# pof1b.L (Protein POF1B isoform X1), Xenopus laevis

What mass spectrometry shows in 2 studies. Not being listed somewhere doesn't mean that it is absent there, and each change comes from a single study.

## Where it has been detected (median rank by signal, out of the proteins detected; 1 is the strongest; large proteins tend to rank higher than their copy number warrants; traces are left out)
- oocytes — #2400 of 5100 (1 study)

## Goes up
- dexamethasone (48 h) vs not induced [Xenopus laevis A6-MCI kidney epithelial cells (inducible Multicilin)]: 2.5x (n=3)
- dexamethasone (72 h) vs not induced [Xenopus laevis A6-MCI kidney epithelial cells (inducible Multicilin)]: 1.6x (n=3)

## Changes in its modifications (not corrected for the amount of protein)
- S133 phosphorylation (A0A8J1LI08): Gwl depletion vs control antibody, at germinal vesicle breakdown [progesterone-matured Xenopus laevis oocytes injected with HA-TRIM21 mRNA]: 38x lower (n=5)
- S133 phosphorylation (A0A8J1LI08): Gwl depletion vs control antibody, 4 h after germinal vesicle breakdown [progesterone-matured Xenopus laevis oocytes injected with HA-TRIM21 mRNA]: 55x lower (n=5)
- S340 phosphorylation (A0A8J1LI08): Gwl depletion vs control antibody, at germinal vesicle breakdown [progesterone-matured Xenopus laevis oocytes injected with HA-TRIM21 mRNA]: 25x higher (n=5)
- S584 phosphorylation (A0A8J1LI08): Gwl depletion vs control antibody, 4 h after germinal vesicle breakdown [progesterone-matured Xenopus laevis oocytes injected with HA-TRIM21 mRNA]: 13x lower (n=5)